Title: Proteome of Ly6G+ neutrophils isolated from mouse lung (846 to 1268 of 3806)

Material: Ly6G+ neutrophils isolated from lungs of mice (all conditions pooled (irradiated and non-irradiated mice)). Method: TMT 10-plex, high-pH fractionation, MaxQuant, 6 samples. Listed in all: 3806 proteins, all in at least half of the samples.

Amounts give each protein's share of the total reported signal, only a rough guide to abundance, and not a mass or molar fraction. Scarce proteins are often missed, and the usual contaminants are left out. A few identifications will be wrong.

• AP-3 complex subunit beta-1 (Ap3b1) [180 ppm]
• Epoxide hydrolase 1 (Ephx1) [180 ppm]
• Ubiquitin carboxyl-terminal hydrolase 5 (Usp5) [180 ppm]
• Aspartate aminotransferase, cytoplasmic (Got1) [180 ppm]
• Heme oxygenase 2 (Hmox2) [180 ppm]
• Sorting and assembly machinery component 50 homolog (Samm50) [180 ppm]
• Stefin-1 (Stfa1) [180 ppm]
• Cyclic AMP-dependent transcription factor ATF-1 (Atf1) [170 ppm]
• Ribosome maturation protein SBDS (Sbds) [170 ppm]
• Cytochrome c oxidase subunit 4 isoform 1, mitochondrial (Cox4i1) [170 ppm]
• Sarcalumenin (Srl) [170 ppm]
• Cytochrome b-245 light chain (Cyba) [170 ppm]
• Glycerol-3-phosphate phosphatase (Pgp) [170 ppm]
• DNA-directed RNA polymerase II subunit RPB2 (Polr2b) [170 ppm]
• Rho GTPase-activating protein 9 (Arhgap9) [170 ppm]
• Transportin-1 (Tnpo1) [170 ppm]
• DNA-directed RNA polymerase II subunit RPB1 (Polr2a) [170 ppm]
• Chloride intracellular channel protein 5 (Clic5) [170 ppm]
• Serine/threonine-protein kinase 38 (Stk38) [170 ppm]
• Apoptosis-associated speck-like protein containing a CARD (Pycard) [170 ppm]
• Delta-1-pyrroline-5-carboxylate dehydrogenase, mitochondrial (Aldh4a1) [170 ppm]
• Fermitin family homolog 2 (Fermt2) [170 ppm]
• Protein SGT1 homolog (Sugt1) [170 ppm]
• Histone H1.1 (H1-1) [170 ppm]
• Importin-5 (Ipo5) [170 ppm]
• Guanine nucleotide-binding protein subunit alpha-13 (Gna13) [170 ppm]
• Nuclear autoantigen Sp-100 (Sp100) [170 ppm]
• TBC1 domain family member 10B (Tbc1d10b) [170 ppm]
• Rabankyrin-5 (Ankfy1) [170 ppm]
• NSFL1 cofactor p47 (Nsfl1c) [170 ppm]
• PRA1 family protein 3 (Arl6ip5) [170 ppm]
• Tubulin-specific chaperone A (Tbca) [170 ppm]
• Septin-9 (Septin9) [170 ppm]
• Proteasome subunit beta type-7 (Psmb7) [170 ppm]
• 14-3-3 protein theta (Ywhaq) [170 ppm]
• Putative phospholipase B-like 2 (Plbd2) [170 ppm]
• Elongation factor Tu, mitochondrial (Tufm) [170 ppm]
• Gamma actin-like protein (Actg1) [170 ppm]
• Transcription elongation factor A protein 1 (Tcea1) [170 ppm]
• Glutaredoxin-1 (Glrx) [170 ppm]
• Glutamine--tRNA ligase (Qars1) [170 ppm]
• Dipeptidyl peptidase 4 (Dpp4) [170 ppm]
• Adhesion G protein-coupled receptor E5 (Adgre5) [170 ppm]
• Golgi apparatus protein 1 (Glg1) [170 ppm]
• E3 ubiquitin-protein ligase CBL (Cbl) [170 ppm]
• Phosphomannomutase 2 (Pmm2) [170 ppm]
• Arachidonate 5-lipoxygenase-activating protein (Alox5ap) [170 ppm]
• Vacuolar fusion protein CCZ1 homolog (Ccz1) [170 ppm]
• Proline-serine-threonine phosphatase-interacting protein 1 (Pstpip1) [170 ppm]
• Alpha-N-acetylgalactosaminidase (Naga) [170 ppm]
• Eukaryotic peptide chain release factor GTP-binding subunit ERF3A (Gspt1) [160 ppm]
• Ectonucleoside triphosphate diphosphohydrolase 1 (Entpd1) [160 ppm]
• Cystatin-C (Cst3) [160 ppm]
• Tubulin-folding cofactor B (Tbcb) [160 ppm]
• Acyl-protein thioesterase 2 (Lypla2) [160 ppm]
• Septin-6 (Septin6) [160 ppm]
• Dehydrogenase/reductase SDR family member 1 (Dhrs1) [160 ppm]
• AH receptor-interacting protein (Aip) [160 ppm]
• Serine/threonine-protein phosphatase PP1-beta catalytic subunit (Ppp1cb) [160 ppm]
• Methyl-CpG-binding protein 2 (Mecp2) [160 ppm]
• 26S proteasome regulatory subunit 6A (Psmc3) [160 ppm]
• Ribosomal protein S6 kinase alpha-3 (Rps6ka3) [160 ppm]
• Toll-interacting protein (Tollip) [160 ppm]
• Apoptosis-inducing factor 1, mitochondrial (Aifm1) [160 ppm]
• Glycogen debranching enzyme (Agl) [160 ppm]
• Alpha-soluble NSF attachment protein (Napa) [160 ppm]
• Poly(U)-binding-splicing factor PUF60 (Puf60) [160 ppm]
• Small nuclear ribonucleoprotein G (Snrpg) [160 ppm]
• Coatomer subunit beta (Copb1) [160 ppm]
• Histone deacetylase 1 (Hdac1) [160 ppm]
• Eukaryotic translation initiation factor 2 subunit 1 (Eif2s1) [160 ppm]
• BTB/POZ domain-containing protein KCTD12 (Kctd12) [160 ppm]
• Lupus La protein homolog (Ssb) [160 ppm]
• IST1 homolog (Ist1) [160 ppm]
• Large ribosomal subunit protein eL13 (Rpl13) [160 ppm]
• cAMP-dependent protein kinase catalytic subunit alpha (Prkaca) [160 ppm]
• Tyrosine-protein phosphatase non-receptor type 12 (Ptpn12) [160 ppm]
• 26S proteasome non-ATPase regulatory subunit 8 (Psmd8) [160 ppm]
• Mitochondrial import receptor subunit TOM70 (Tomm70) [160 ppm]
• Translation initiation factor eIF2B subunit beta (Eif2b2) [160 ppm]
• Large ribosomal subunit protein eL27 (Rpl27) [160 ppm]
• Nucleobindin-1 (Nucb1) [160 ppm]
• Eukaryotic initiation factor 4A-III (Eif4a3) [160 ppm]
• Long-chain fatty acid transport protein 4 (Slc27a4) [160 ppm]
• Ras association domain-containing protein 2 (Rassf2) [160 ppm]
• NAD-dependent malic enzyme, mitochondrial (Me2) [160 ppm]
• Vesicle-associated membrane protein-associated protein A (Vapa) [160 ppm]
• CAAX prenyl protease 1 homolog (Zmpste24) [160 ppm]
• ERO1-like protein alpha (Ero1a) [160 ppm]
• Trifunctional purine biosynthetic protein adenosine-3 (Gart) [160 ppm]
• GTP:AMP phosphotransferase AK3, mitochondrial (Ak3) [160 ppm]
• Vesicle-trafficking protein SEC22b (Sec22b) [160 ppm]
• Vacuolar protein sorting-associated protein 4B (Vps4b) [150 ppm]
• Hexokinase-2 (Hk2) [150 ppm]
• Guanine nucleotide-binding protein G(I)/G(S)/G(O) subunit gamma-5 (Gng5) [150 ppm]
• Thioredoxin domain-containing protein 5 (Txndc5) [150 ppm]
• CAP-Gly domain-containing linker protein 1 (Clip1) [150 ppm]
• Treacle protein (Tcof1) [150 ppm]
• ATP synthase F(0) complex subunit f, mitochondrial (Atp5mf) [150 ppm]
• 5'(3')-deoxyribonucleotidase, cytosolic type (Nt5c) [150 ppm]
• Phosphatidylinositol 3,4,5-trisphosphate-dependent Rac exchanger 1 protein (Prex1) [150 ppm]
• Tripeptidyl-peptidase 2 (Tpp2) [150 ppm]
• Eukaryotic translation initiation factor 3 subunit E (Eif3e) [150 ppm]
• Tight junction protein 2 (Tjp2) [150 ppm]
• SH3 domain-containing kinase-binding protein 1 (Sh3kbp1) [150 ppm]
• Rap1 GTPase-activating protein 2 (Rap1gap2) [150 ppm]
• Dynein light chain 2, cytoplasmic (Dynll2) [150 ppm]
• WD repeat-containing protein 5 (Wdr5) [150 ppm]
• Integrin alpha-1 (Itga1) [150 ppm]
• Nucleosome assembly protein 1-like 4 (Nap1l4) [150 ppm]
• Glutamyl aminopeptidase (Enpep) [150 ppm]
• Ubiquitin-like-conjugating enzyme ATG3 (Atg3) [150 ppm]
• FYN-binding protein 1 (Fyb1) [150 ppm]
• Acylamino-acid-releasing enzyme (Apeh) [150 ppm]
• Protein canopy homolog 2 (Cnpy2) [150 ppm]
• Solute carrier family 25 member 3 (Slc25a3) [150 ppm]
• Large ribosomal subunit protein uL22 (Rpl17) [150 ppm]
• Aldo-keto reductase family 1 member A1 (Akr1a1) [150 ppm]
• Syntaxin-7 (Stx7) [150 ppm]
• Obg-like ATPase 1 (Ola1) [150 ppm]
• Dolichyl-diphosphooligosaccharide--protein glycosyltransferase subunit 2 (Rpn2) [150 ppm]
• 26S proteasome non-ATPase regulatory subunit 12 (Psmd12) [150 ppm]
• Actin nucleation-promoting factor WAS (Was) [150 ppm]
• Cytochrome P450 4F3 (Cyp4f3) [150 ppm]
• Transmembrane emp24 domain-containing protein 9 (Tmed9) [150 ppm]
• Serine/threonine-protein kinase OSR1 (Oxsr1) [150 ppm]
• Transcriptional regulator protein Pur-beta (Purb) [150 ppm]
• Advanced glycosylation end product-specific receptor (Ager) [150 ppm]
• WD40 repeat-containing protein SMU1 (Smu1) [150 ppm]
• NHP2-like protein 1 (Snu13) [140 ppm]
• Dipeptidase 1 (Dpep1) [140 ppm]
• Syntaxin-11 (Stx11) [140 ppm]
• Fumarylacetoacetase (Fah) [140 ppm]
• B-cell receptor-associated protein 31 (Bcap31) [140 ppm]
• m7GpppX diphosphatase (Dcps) [140 ppm]
• Cytochrome b-c1 complex subunit 8 (Uqcrq) [140 ppm]
• Alcohol dehydrogenase class-3 (Adh5) [140 ppm]
• Ubiquitin-conjugating enzyme E2 variant 1 (Ube2v1) [140 ppm]
• Ear6 protein (Ear6) [140 ppm]
• Mast cell-expressed membrane protein 1 (Mcemp1) [140 ppm]
• 3-hydroxyisobutyryl-CoA hydrolase, mitochondrial (Hibch) [140 ppm]
• Ras-related GTP-binding protein A (Rraga/Rragb) [140 ppm]
• Tryptophan--tRNA ligase, cytoplasmic (Wars1) [140 ppm]
• Uncharacterized protein KIAA0513 (Kiaa0513) [140 ppm]
• Glutathione S-transferase A3 (Gsta3/Gsta1) [140 ppm]
• Neurobeachin-like protein 2 (Nbeal2) [140 ppm]
• Caspase-3 (Casp3) [140 ppm]
• Isocitrate dehydrogenase (Idh3b) [140 ppm]
• Ribosyldihydronicotinamide dehydrogenase [quinone] (Nqo2) [140 ppm]
• RNA-binding protein 39 (Rbm39) [140 ppm]
• Endoplasmic reticulum aminopeptidase 1 (Erap1) [140 ppm]
• Barrier-to-autointegration factor (Banf1) [140 ppm]
• Transcriptional activator protein Pur-alpha (Pura) [140 ppm]
• Nuclear autoantigenic sperm protein (Nasp) [140 ppm]
• NADH dehydrogenase [ubiquinone] 1 alpha subcomplex subunit 8 (Ndufa8) [140 ppm]
• CapZ-interacting protein (Rcsd1) [140 ppm]
• Replication factor C subunit 1 (Rfc1) [140 ppm]
• 26S proteasome non-ATPase regulatory subunit 5 (Psmd5) [140 ppm]
• V-type proton ATPase subunit a (Tcirg1) [140 ppm]
• 11-beta-hydroxysteroid dehydrogenase 1 (Hsd11b1) [140 ppm]
• Epidermal growth factor receptor substrate 15 (Eps15) [140 ppm]
• Synaptobrevin homolog YKT6 (Ykt6) [140 ppm]
• Cleavage and polyadenylation specificity factor subunit 5 (Nudt21) [140 ppm]
• Activated RNA polymerase II transcriptional coactivator p15 (Sub1) [140 ppm]
• Fatty acid-binding protein, liver (Fabp1) [140 ppm]
• Nuclear pore complex protein Nup98-Nup96 (Nup98) [140 ppm]
• Mannosyl-oligosaccharide glucosidase (Mogs) [140 ppm]
• Cytochrome c oxidase subunit 2 (Mtco2) [140 ppm]
• Src substrate cortactin (Cttn) [140 ppm]
• Guanine nucleotide-binding protein G(q) subunit alpha (Gnaq) [140 ppm]
• D-3-phosphoglycerate dehydrogenase (Phgdh) [140 ppm]
• Schlafen family member 1 (Slfn1) [140 ppm]
• Protein PML (Pml) [140 ppm]
• Proteasome subunit beta type-4 (Psmb4) [140 ppm]
• Paxillin (Pxn) [140 ppm]
• U2 small nuclear ribonucleoprotein A' (Snrpa1) [140 ppm]
• Thimet oligopeptidase (Thop1) [140 ppm]
• FACT complex subunit SSRP1 (Ssrp1) [140 ppm]
• U2 snRNP-associated SURP motif-containing protein (U2surp) [140 ppm]
• Ferritin heavy chain (Fth1) [140 ppm]
• Cell cycle and apoptosis regulator protein 2 (Ccar2) [130 ppm]
• GDH/6PGL endoplasmic bifunctional protein (H6pd) [130 ppm]
• Striatin (Strn) [130 ppm]
• DNA replication licensing factor MCM3 (Mcm3) [130 ppm]
• Peptidyl-prolyl cis-trans isomerase FKBP5 (Fkbp5) [130 ppm]
• U2 small nuclear ribonucleoprotein B'' (Snrpb2) [130 ppm]
• Tapasin (Tapbp) [130 ppm]
• Heat shock protein 75 kDa, mitochondrial (Trap1) [130 ppm]
• S-phase kinase-associated protein 1 (Skp1) [130 ppm]
• Thymosin beta-10 (Tmsb10) [130 ppm]
• Beta-2-syntrophin (Sntb2) [130 ppm]
• Leucyl-cystinyl aminopeptidase (Lnpep) [130 ppm]
• Ribose-phosphate pyrophosphokinase 1 (Prps1) [130 ppm]
• Vesicle-associated membrane protein 8 (Vamp8) [130 ppm]
• Serine hydroxymethyltransferase, mitochondrial (Shmt2) [130 ppm]
• U1 small nuclear ribonucleoprotein 70 kDa (Snrnp70) [130 ppm]
• DnaJ heat shock protein family (Hsp40) member C13 (Dnajc13) [130 ppm]
• Guanine nucleotide-binding protein G(I)/G(S)/G(T) subunit beta-1 (Gnb1) [130 ppm]
• Adenylate kinase 2, mitochondrial (Ak2) [130 ppm]
• Dihydrofolate reductase (Dhfr) [130 ppm]
• Carnitine O-palmitoyltransferase 2, mitochondrial (Cpt2) [130 ppm]
• Alpha-2-macroglobulin receptor-associated protein (Lrpap1) [130 ppm]
• Pulmonary surfactant-associated protein B (Sftpb) [130 ppm]
• Dynein light chain 1, cytoplasmic (Dynll1) [130 ppm]
• Electron transfer flavoprotein-ubiquinone oxidoreductase, mitochondrial (Etfdh) [130 ppm]
• Carboxypeptidase Q (Cpq) [130 ppm]
• 28 kDa heat- and acid-stable phosphoprotein (Pdap1) [130 ppm]
• Monofunctional C1-tetrahydrofolate synthase, mitochondrial (Mthfd1l) [130 ppm]
• Receptor-type tyrosine-protein phosphatase eta (Ptprj) [130 ppm]
• Adenosine deaminase (Ada) [130 ppm]
• Huntingtin-interacting protein 1-related protein (Hip1r) [130 ppm]
• Ubiquitin carboxyl-terminal hydrolase 39 (Usp39) [130 ppm]
• Ras-related protein Rab-1B (Rab1b) [130 ppm]
• NADH dehydrogenase [ubiquinone] flavoprotein 1, mitochondrial (Ndufv1) [130 ppm]
• Transmembrane emp24 domain-containing protein 10 (Tmed10) [130 ppm]
• Small ribosomal subunit protein uS13 (Rps18) [130 ppm]
• Flap endonuclease 1 (Fen1) [130 ppm]
• Hsp90 co-chaperone Cdc37 (Cdc37) [130 ppm]
• Copine-2 (Cpne2) [130 ppm]
• Tumor necrosis factor alpha-induced protein 8 (Tnfaip8) [130 ppm]
• Large ribosomal subunit protein eL33 (Rpl35a) [130 ppm]
• Serum paraoxonase/lactonase 3 (Pon3) [130 ppm]
• Protein phosphatase 1 regulatory subunit 7 (Ppp1r7) [130 ppm]
• Mediator of RNA polymerase II transcription subunit 16 (Med16) [130 ppm]
• 3-ketoacyl-CoA thiolase A, peroxisomal (Acaa1a/Acaa1b) [130 ppm]
• STE20-like serine/threonine-protein kinase (Slk) [130 ppm]
• RNA-binding protein FUS (Fus) [130 ppm]
• Arf-GAP with coiled-coil, ANK repeat and PH domain-containing protein 2 (Acap2) [130 ppm]
• Exportin-2 (Cse1l) [130 ppm]
• RNA transcription, translation and transport factor protein (RTRAF) [130 ppm]
• Small COPII coat GTPase SAR1A (Sar1a) [130 ppm]
• Fibrillin-1 (Fbn1) [130 ppm]
• Eukaryotic translation initiation factor 1A, X-chromosomal (Eif1a) [130 ppm]
• V-type proton ATPase subunit H (Atp6v1h) [130 ppm]
• ATPase inhibitor, mitochondrial (Atp5if1) [130 ppm]
• Translocon-associated protein subunit delta (Ssr4) [130 ppm]
• Ubiquitin-conjugating enzyme E2 L3 (Ube2l3) [130 ppm]
• Putative hydrolase DDAH2 (Ddah2) [130 ppm]
• Thymidylate kinase (Dtymk) [130 ppm]
• Small ribosomal subunit protein eS24 (Rps24) [130 ppm]
• RNA-binding protein 25 (Rbm25) [130 ppm]
• Olfactomedin-like protein 2B (Olfml2b) [130 ppm]
• Alkyldihydroxyacetonephosphate synthase, peroxisomal (Agps) [130 ppm]
• Rho guanine nucleotide exchange factor 2 (Arhgef2) [130 ppm]
• Active breakpoint cluster region-related protein (Abr) [130 ppm]
• Lactoylglutathione lyase (Glo1) [130 ppm]
• Muscleblind-like protein 1 (Mbnl1) [130 ppm]
• Disabled homolog 2 (Dab2) [130 ppm]
• Intercellular adhesion molecule 1 (Icam1) [130 ppm]
• Protein CDV3 (Cdv3) [130 ppm]
• Ras-related protein Rab-31 (Rab31) [120 ppm]
• PHD finger-like domain-containing protein 5A (Phf5a) [120 ppm]
• Eukaryotic translation initiation factor 4B (Eif4b) [120 ppm]
• Microtubule-associated protein RP/EB family member 1 (Mapre1) [120 ppm]
• Prefoldin subunit 3 (Vbp1) [120 ppm]
• Dynactin subunit 1 (Dctn1) [120 ppm]
• Peptidyl-prolyl cis-trans isomerase FKBP4 (Fkbp4) [120 ppm]
• Cytochrome c oxidase subunit 7C, mitochondrial (Cox7c) [120 ppm]
• Guanine nucleotide-binding protein G(s) subunit alpha isoforms short (Gnas) [120 ppm]
• High mobility group protein HMG-I/HMG-Y (Hmga1) [120 ppm]
• Probable ATP-dependent RNA helicase DDX6 (Ddx6) [120 ppm]
• Large ribosomal subunit protein eL19 (Rpl19) [120 ppm]
• Low molecular weight phosphotyrosine protein phosphatase (Acp1) [120 ppm]
• Heterogeneous nuclear ribonucleoprotein L-like (Hnrnpll) [120 ppm]
• Glycogen phosphorylase, brain form (Pygb) [120 ppm]
• Large ribosomal subunit protein eL34 (Rpl34) [120 ppm]
• Tyrosine--tRNA ligase, cytoplasmic (Yars1) [120 ppm]
• Succinate--CoA ligase [ADP/GDP-forming] subunit alpha, mitochondrial (Suclg1) [120 ppm]
• Gamma-interferon-inducible lysosomal thiol reductase (Ifi30) [120 ppm]
• Cytoplasmic FMR1-interacting protein 1 (Cyfip1) [120 ppm]
• Glutaredoxin-3 (Glrx3) [120 ppm]
• Small ribosomal subunit protein eS17 (Rps17) [120 ppm]
• Alanine--tRNA ligase, cytoplasmic (Aars1) [120 ppm]
• Transmembrane 9 superfamily member 3 (Tm9sf3) [120 ppm]
• Ran-specific GTPase-activating protein (Ranbp1) [120 ppm]
• Lymphocyte cytosolic protein 2 (Lcp2) [120 ppm]
• Alpha-mannosidase 2 (Man2a1) [120 ppm]
• Ras-related protein Rab-18 (Rab18) [120 ppm]
• Protein-L-isoaspartate(D-aspartate) O-methyltransferase (Pcmt1) [120 ppm]
• Signal transducer and transcription activator 6 (Stat6) [120 ppm]
• Mitochondrial carrier homolog 2 (Mtch2) [120 ppm]
• Cytoplasmic dynein 1 intermediate chain 2 (Dync1i2) [120 ppm]
• Ubiquitin-associated protein 2-like (Ubap2l) [120 ppm]
• Gamma-soluble NSF attachment protein (Napg) [120 ppm]
• Heat shock 70 kDa protein 12B (Hspa12b) [120 ppm]
• Protein Hook homolog 3 (Hook3) [120 ppm]
• Pre-mRNA-processing factor 6 (Prpf6) [120 ppm]
• Proteasome subunit alpha type-5 (Psma5) [120 ppm]
• Kinesin light chain 1 (Klc1) [120 ppm]
• Thioredoxin domain-containing protein 12 (Txndc12) [120 ppm]
• Ubiquitin carboxyl-terminal hydrolase 15 (Usp15) [120 ppm]
• Transcriptional repressor CTCF (Ctcf) [120 ppm]
• Large ribosomal subunit protein eL32 (Rpl32) [120 ppm]
• FACT complex subunit SPT16 (Supt16h) [120 ppm]
• Cyclin-G-associated kinase (Gak) [120 ppm]
• Glucosamine-6-phosphate deaminase 1 (Gnpda1) [120 ppm]
• Protein BUD31 homolog (Bud31) [120 ppm]
• Nascent polypeptide-associated complex subunit alpha (Naca) [120 ppm]
• Neutral cholesterol ester hydrolase 1 (Nceh1) [120 ppm]
• H/ACA ribonucleoprotein complex subunit 1 (Gar1) [120 ppm]
• Tyrosine-protein kinase BTK (Btk) [120 ppm]
• Inorganic pyrophosphatase (Ppa1) [120 ppm]
• Tyrosine-protein phosphatase non-receptor type 11 (Ptpn11) [110 ppm]
• V-type proton ATPase subunit E 1 (Atp6v1e1) [110 ppm]
• Splicing factor 1 (Sf1) [110 ppm]
• Sorting nexin-27 (Snx27) [110 ppm]
• Small ubiquitin-related modifier 2 (Sumo2) [110 ppm]
• Tyrosine-protein phosphatase non-receptor type 1 (Ptpn1) [110 ppm]
• Complex I assembly factor ACAD9, mitochondrial (Acad9) [110 ppm]
• Phosphofurin acidic cluster sorting protein 1 (Pacs1) [110 ppm]
• MOB kinase activator 1A (Mob1a/Mob1b) [110 ppm]
• Exosome RNA helicase MTR4 (Mtrex) [110 ppm]
• Vacuolar protein sorting-associated protein 29 (Vps29) [110 ppm]
• Pyridoxal kinase (Pdxk) [110 ppm]
• Methionine--tRNA ligase, cytoplasmic (Mars1) [110 ppm]
• Rho-associated protein kinase 2 (Rock2) [110 ppm]
• AP-2 complex subunit alpha-1 (Ap2a1) [110 ppm]
• Nuclear pore complex protein Nup153 (Nup153) [110 ppm]
• RAS guanyl-releasing protein 2 (Rasgrp2) [110 ppm]
• EH domain-containing protein 2 (Ehd2) [110 ppm]
• Thioredoxin domain-containing protein 17 (Txndc17) [110 ppm]
• CUGBP Elav-like family member 2 (Celf2) [110 ppm]
• Synemin (Synm) [110 ppm]
• Cytosolic purine 5'-nucleotidase (Nt5c2) [110 ppm]
• Inositol 1,4,5-trisphosphate-gated calcium channel ITPR2 (Itpr2) [110 ppm]
• Synaptojanin-1 (Synj1) [110 ppm]
• Acyl-protein thioesterase 1 (Lypla1) [110 ppm]
• Ficolin-2 (Fcn2) [110 ppm]
• Serine/arginine repetitive matrix protein 2 (Srrm2) [110 ppm]
• Grancalcin (Gca) [110 ppm]
• RAF proto-oncogene serine/threonine-protein kinase (Raf1) [110 ppm]
• Transmembrane protein 43 (Tmem43) [110 ppm]
• SH2/SH3 adapter protein Nck1 (Nck1) [110 ppm]
• Docking protein 2 (Dok2) [110 ppm]
• C-type lectin domain family 12 member A (Clec12a) [110 ppm]
• Leucine--tRNA ligase, cytoplasmic (Lars1) [110 ppm]
• Eukaryotic translation initiation factor 4 gamma 2 (Eif4g2) [110 ppm]
• Serine-threonine kinase receptor-associated protein (Strap) [110 ppm]
• Propionyl-CoA carboxylase beta chain, mitochondrial (Pccb) [110 ppm]
• MICOS complex subunit Mic19 (Chchd3) [110 ppm]
• Large ribosomal subunit protein uL2 (Rpl8) [110 ppm]
• Rab11 family-interacting protein 1 (Rab11fip1) [110 ppm]
• Protein arginine N-methyltransferase 1 (Prmt1) [110 ppm]
• Septin-2 (Septin2) [110 ppm]
• Heterogeneous nuclear ribonucleoprotein H2 (Hnrnph2) [110 ppm]
• Glia maturation factor beta (Gmfb) [110 ppm]
• Mitochondrial fission 1 protein (Fis1) [110 ppm]
• Tyrosine-protein kinase HCK (Hck) [110 ppm]
• SUMO-conjugating enzyme UBC9 (Ube2i) [110 ppm]
• Microtubule-associated protein RP/EB family member 2 (Mapre2) [110 ppm]
• Protein disulfide-isomerase A5 (Pdia5) [110 ppm]
• Protein phosphatase 1F (Ppm1f) [110 ppm]
• Coatomer subunit gamma-2 (Copg2) [110 ppm]
• Laminin subunit alpha-5 (Lama5) [110 ppm]
• Cytosolic 5'-nucleotidase 3A (Nt5c3a) [110 ppm]
• Ras and Rab interactor 3 (Rin3) [110 ppm]
• Acyl-coenzyme A thioesterase 9, mitochondrial (Acot9/Acot10) [110 ppm]
• Cell surface hyaluronidase (Cemip2) [110 ppm]
• Sister chromatid cohesion protein PDS5 homolog B (Pds5b) [110 ppm]
• Zinc finger protein 22 (Znf22) [110 ppm]
• Dynamin-like GTPase OPA1, mitochondrial (Opa1) [110 ppm]
• Large ribosomal subunit protein uL6 (Rpl9) [110 ppm]
• Propionyl-CoA carboxylase alpha chain, mitochondrial (Pcca) [110 ppm]
• Palmitoyl-protein thioesterase 1 (Ppt1) [110 ppm]
• Cysteine and histidine-rich domain-containing protein 1 (Chordc1) [100 ppm]
• Bleomycin hydrolase (Blmh) [100 ppm]
• DNA replication licensing factor MCM6 (Mcm6) [100 ppm]
• Syntaxin-binding protein 2 (Stxbp2) [100 ppm]
• TRIO and F-actin-binding protein (Triobp) [100 ppm]
• Cell division cycle and apoptosis regulator protein 1 (Ccar1) [100 ppm]
• Refilin-B (Rflnb) [100 ppm]
• LIM domain and actin-binding protein 1 (Lima1) [100 ppm]
• Tyrosine-protein kinase Lyn (Lyn) [100 ppm]
• A-kinase anchor protein 13 (Akap13) [100 ppm]
• Signal transducer and activator of transcription 5B (Stat5b) [100 ppm]
• Hydroxymethylglutaryl-CoA lyase, mitochondrial (Hmgcl) [100 ppm]
• Nuclear migration protein nudC (Nudc) [100 ppm]
• UMP-CMP kinase 2, mitochondrial (Cmpk2) [100 ppm]
• Torsin-1A-interacting protein 1 (Tor1aip1) [100 ppm]
• Cytochrome b-c1 complex subunit 7 (Uqcrb) [100 ppm]
• Glutathione S-transferase Mu 2 (Gstm2) [100 ppm]
• Bcl-2-associated transcription factor 1 (Bclaf1) [100 ppm]
• Calcitonin gene-related peptide type 1 receptor (Calcrl) [100 ppm]
• Prefoldin subunit 1 (Pfdn1) [100 ppm]
• Endophilin-A2 (Sh3gl1) [100 ppm]
• Tubulin beta-2A chain (Tubb2a/Tubb2b) [100 ppm]
• Ras-related C3 botulinum toxin substrate 2 (Rac2) [100 ppm]
• Farnesyl pyrophosphate synthase (Fdps) [100 ppm]
• Calponin-1 (Cnn1) [100 ppm]
• Adenosine 5'-monophosphoramidase HINT1 (Hint1) [100 ppm]
• Nuclear protein localization protein 4 homolog (Nploc4) [100 ppm]
• Sortilin-related receptor (Sorl1) [100 ppm]
• Sarcolemmal membrane-associated protein (Slmap) [100 ppm]
• Sulfhydryl oxidase 1 (Qsox1) [100 ppm]
• Tripeptidyl-peptidase 1 (Tpp1) [100 ppm]
• N-acetylneuraminate-9-phosphate synthase (Nans) [100 ppm]
• Phosphoribosylformylglycinamidine synthase (Pfas) [100 ppm]
• Peptidyl-tRNA hydrolase 2, mitochondrial (Ptrh2) [100 ppm]
• Eukaryotic translation initiation factor 4E (Eif4e) [100 ppm]
• V-type proton ATPase 116 kDa subunit a 1 (Atp6v0a1) [100 ppm]
• Laminin subunit beta-1 (Lamb1) [99 ppm]
• Small ribosomal subunit protein eS25 (Rps25) [99 ppm]
• Lon protease homolog, mitochondrial (Lonp1) [99 ppm]
• Structural maintenance of chromosomes protein 4 (Smc4) [99 ppm]
• SH3 domain-binding protein 1 (Sh3bp1) [99 ppm]
• Cysteine-rich secretory protein LCCL domain-containing 2 (Crispld2) [99 ppm]
• Ubiquitin carboxyl-terminal hydrolase 9X (Usp9x) [99 ppm]
• Cold shock domain-containing protein E1 (Csde1) [99 ppm]
• Isocitrate dehydrogenase [NAD] subunit gamma 1, mitochondrial (Idh3g) [99 ppm]
• Deoxyribonuclease-2-alpha (Dnase2) [99 ppm]
• 3-hydroxyacyl-CoA dehydrogenase type-2 (Hsd17b10) [99 ppm]
• Nuclear pore complex protein Nup155 (Nup155) [98 ppm]
• Splicing factor 45 (Rbm17) [98 ppm]
• Leucine-rich repeat and calponin homology domain-containing protein 4 (Lrch4) [98 ppm]
• Medium-chain acyl-CoA ligase ACSF2, mitochondrial (Acsf2) [98 ppm]
• U4/U6 small nuclear ribonucleoprotein Prp31 (Prpf31) [98 ppm]
• Transport and Golgi organization protein 1 homolog (Mia3) [98 ppm]
• Probable E3 ubiquitin-protein ligase HERC4 (Herc4) [98 ppm]
• 2,4-dienoyl-CoA reductase [(3E)-enoyl-CoA-producing], mitochondrial (Decr1) [98 ppm]
• Isoleucine--tRNA ligase, cytoplasmic (Iars1) [98 ppm]
• Non-histone chromosomal protein HMG-14 (Hmgn1) [97 ppm]
• Serine/threonine-protein phosphatase 5 (Ppp5c) [97 ppm]
• General vesicular transport factor p115 (Uso1) [97 ppm]